**FGFR1 (Fibroblast growth factor receptor) in Macaca mulatta [A0A1D5R2V9]**

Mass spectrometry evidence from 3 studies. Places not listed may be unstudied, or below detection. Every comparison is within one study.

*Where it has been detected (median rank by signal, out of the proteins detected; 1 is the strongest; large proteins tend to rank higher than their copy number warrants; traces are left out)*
- cerebrospinal fluid [#240 of 750 (1 study)]
- aortic arch [#3400 of 4800 (1 study)]

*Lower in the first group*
- gestation day 135 vs day 85 — albumin-depleted amniotic fluid from pregnant rhesus macaques — 1.4x (n=7)